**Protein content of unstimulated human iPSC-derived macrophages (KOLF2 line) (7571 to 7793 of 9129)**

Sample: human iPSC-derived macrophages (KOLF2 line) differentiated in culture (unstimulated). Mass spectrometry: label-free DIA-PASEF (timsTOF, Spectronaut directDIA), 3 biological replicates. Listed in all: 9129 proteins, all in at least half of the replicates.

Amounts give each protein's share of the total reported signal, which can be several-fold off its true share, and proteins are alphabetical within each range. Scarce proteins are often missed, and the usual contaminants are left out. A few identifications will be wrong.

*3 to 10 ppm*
AASDH; ACD; ACP6; ACSM5; AFM; AFMID; AGTPBP1; ANAPC13; ANGEL1.
ANKRD54; APBA3; APLF; ARHGAP42; ARID4A; ARID5B; ASB3; BBOX1; BCL2L2.
BCL3; BET1L; BMPR2; BRWD1; BTN3A2; CALCOCO1; CAMKK1; CASKIN2; CCSER2.
CDC42EP2; CDNF; CDR2; CENPE; CENPM; CEP131; CEP152; CHAF1B; CHST11.
CIR1; CLGN; COP1; CRIM1; CTDSPL; CTNNBIP1; CXCL1; CYB5R2; DCAF11.
DCLK2; DDX10; DGKQ; DNAH17; DNAJB5; DNAJB9; DUS2; EAPP; EBAG9.
EFEMP1; ELOF1; ELOVL7; EMILIN3; ENTR1; EPHB4; EVI5; EXT1; FAAP100.
FAM185A; FAM89B; FBLN2; FBXO9; FERMT1; FGR; FOSL1; FOXP4; FREM2.
FSTL4; FURIN; FXN; GAS2L3; GATA6; GINM1; GINS1; GORAB; GPS2.
GSE1; GTPBP8; GYPC; HERC6; HSPA12A; HSPBAP1; IMMP1L; IRF1; ISG20L2.
ITGA9; JMJD1C; KANSL3; KBTBD8; KCNH7; KCTD9; KIAA1671; KLHDC3; KMT2B.
KYAT1; LATS1; LDLRAD3; LHFPL2; LIMS3/LIMS4; LIX1L; LMTK2; LOXL3; LRRC8E.
MAF1; MARCO; MASTL; MAZ; MCTP1; MCTP2; MEFV; MEIS2; MEN1.
METTL16; MGAM2; MIB2; MMTAG2; MPDZ; NAA80; NARF; NCOA6; NHEJ1.
NHSL1; NID2; NKAP; NOPCHAP1; NUS1; PDE4A; PHF20L1; PICK1; PIGN.
PJA2; PKIG; PLEKHA5; PLPP1; PMS1; POGK; POMT2; PPP1R13L; PPP2R5B.
PRDM2; PREPL; PRRC2B; PSD3; PWWP2A; R3HDM4; RACGAP1; RBM38; REXO4.
RFXAP; RHBDD1; RNF11; RNF146; RPUSD4; RTL8C; RUBCNL; RXRB; SAMD1.
SAYSD1; SCAPER; SH2B3; SIKE1; SLC35A2; SLC38A2; SLIT2; SLX9; SMUG1.
SNRNP35; SNX20; SP1; SPAG1; SPEN; STK32C; STK40; STXBP4; STYXL2.
SYDE1; TAF3; TANC1; TASP1; TATDN2; TBC1D25; TCAIM; TCEAL1; TGIF1.
THADA; THBS2; THBS3; TIAM1; TINF2; TMEM129; TMEM94; TNFRSF14; TNFRSF21.
TPD52; TRIM41; TRNAU1AP; TRUB2; TSPAN9; TSTD2; TXLNG; TYSND1; UBXN2A.
VDR; VPS9D1; WDR35; WHR1; WRN; WSB1; ZBTB2; ZCCHC2; ZFAND3.
ZHX2; ZMYM1; ZNF287; ZNF385A; ZNF579; ZNF668; ZNF865.